# Rattus norvegicus LOC100361913 Protein LOC100361913

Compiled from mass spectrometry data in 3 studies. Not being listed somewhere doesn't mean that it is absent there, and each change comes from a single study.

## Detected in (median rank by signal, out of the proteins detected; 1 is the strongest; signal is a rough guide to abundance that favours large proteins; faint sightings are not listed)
  neurointermediate lobe of pituitary [#5400 of 7800 (1 study)]

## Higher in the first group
  1 day of differentiation vs undifferentiated myoblasts, in membrane-enriched fraction of rat L6 myoblast cell line differentiated into myotubes: 1.7x (n=3)
  3 days of differentiation vs undifferentiated myoblasts, in membrane-enriched fraction of rat L6 myoblast cell line differentiated into myotubes: 3x (n=3)
  7-day myotubes vs undifferentiated myoblasts, in membrane-enriched fraction of rat L6 myoblast cell line differentiated into myotubes: 3.2x (n=3)

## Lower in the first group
  bile acid diet (1% w/w, 10 days) vs control diet, in colonic epithelial cells isolated from male Wistar Munich rats: 1.5x (n=5)